== tnni2a.4 (Fast muscle troponin I), Danio rerio [Q0D2W2] ==

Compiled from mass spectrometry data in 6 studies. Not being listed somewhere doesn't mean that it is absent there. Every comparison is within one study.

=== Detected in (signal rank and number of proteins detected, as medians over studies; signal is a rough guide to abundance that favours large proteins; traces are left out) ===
* larval trunk	#36 of 5700 (1 study)
* embryo	#120 of 1500 (3 studies, 38 to 190)
* larva	#230 of 1300 (1 study)
* endothelial cells	#460 of 2000 (1 study)